# Bacteroides thetaiotaomicron panD Aspartate 1-decarboxylase

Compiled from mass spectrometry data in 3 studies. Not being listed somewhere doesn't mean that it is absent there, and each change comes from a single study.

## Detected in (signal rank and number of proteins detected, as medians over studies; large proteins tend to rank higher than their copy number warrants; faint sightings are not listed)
cultured cells — rank 520 of 2000 (2 studies, 380 to 650)

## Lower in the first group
egg-white protein vs glucose as sole carbon source [Bacteroides thetaiotaomicron VPI-5482 cultures in minimal medium]: 1.9x (n=3)
mucin vs glucose as sole carbon source [Bacteroides thetaiotaomicron VPI-5482 cultures in minimal medium]: 1.9x (n=3)
bamH deletion vs wild type [total membrane fraction of Bacteroides thetaiotaomicron VPI-5482 cultured anaerobically in rich medium]: 2.2x (n=3)
rokA deletion in ppGpp0 background vs ppGpp0 alone [whole cells of Bacteroides thetaiotaomicron VPI-5482]: 1.6x (n=6)